CD3ζ (Cd247) interactome in unstimulated mouse OT-I CD8+ T cells: Strep-tagged bait versus untagged control

CD3ζ is the signalling chain of the T cell receptor (TCR) complex; its tyrosine motifs are phosphorylated by Lck on antigen recognition and then recruit the kinase ZAP-70. Mouse OT-I CD8+ T cells, which carry a transgenic TCR specific for an ovalbumin peptide on H-2Kb, were taken from mice whose endogenous CD3ζ carries a One-Strep tag. The cells were briefly expanded and left unstimulated. CD3ζ complexes were purified on Strep-Tactin beads and compared with identical purifications from untagged OT-I cells, so enrichment marks proteins bound to CD3ζ rather than stimulation-induced changes.

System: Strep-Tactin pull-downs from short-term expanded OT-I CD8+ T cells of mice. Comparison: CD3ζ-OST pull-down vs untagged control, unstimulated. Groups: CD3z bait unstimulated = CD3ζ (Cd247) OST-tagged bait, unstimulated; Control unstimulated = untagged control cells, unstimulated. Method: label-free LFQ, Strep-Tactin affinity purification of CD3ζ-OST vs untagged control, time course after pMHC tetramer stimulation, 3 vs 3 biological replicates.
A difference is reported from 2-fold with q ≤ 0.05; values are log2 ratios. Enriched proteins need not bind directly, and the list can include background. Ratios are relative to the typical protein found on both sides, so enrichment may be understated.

Of 1523 proteins tested, 10 were enriched.

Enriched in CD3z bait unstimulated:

| symbol | accession | protein | log2 fold change | consistent replicates | q |
| --- | --- | --- | --- | --- | --- |
| Cd247 | P24161 | T-cell surface glycoprotein CD3 zeta chain | +10.2 | 3/3 | 0.002 |
| Cd3g | P11942 | T-cell surface glycoprotein CD3 gamma chain | +8.7 | 3/3 | 0.0002 |
| Trbc2 | P01851 | T-cell receptor beta-2 chain C region | +8.3 | 3/3 | 0.0009 |
| Cd3d | P04235 | T-cell surface glycoprotein CD3 delta chain | +7.8 | 3/3 | 0.0003 |
| Trac | P01849 | T-cell receptor alpha chain constant | +7.6 | 3/3 | 0.001 |
| Zap70 | P43404 | Tyrosine-protein kinase ZAP-70 | +7.3 | 3/3 | 0.0009 |
| Cd3e | P22646 | T-cell surface glycoprotein CD3 epsilon chain | +7.2 | 3/3 | 0.0007 |
| Trav14n-2 | A0A075B612 | T cell receptor alpha variable 14D-2 | +5.8 | 3/3 | 0.01 |
| Copa | Q8CIE6 | Coatomer subunit alpha | +4.1 | 3/3 | 0.006 |

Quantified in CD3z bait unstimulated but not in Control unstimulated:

| gene | accession | description | replicates detected |
| --- | --- | --- | --- |
| Cope | O89079 | Coatomer subunit epsilon | 3/3 |

The other TCR–CD3 subunits are strongly co-purified: the CD3 γ, δ and ε chains, the TCR α and β constant regions, and the α variable segment Trav14 (Vα2) used by the OT-I receptor. ZAP-70 is enriched roughly 160-fold even without ligand, which fits a basal association of ZAP-70 with the complex in these previously activated cells. Coatomer subunits (Copa, Cope) are also co-purified.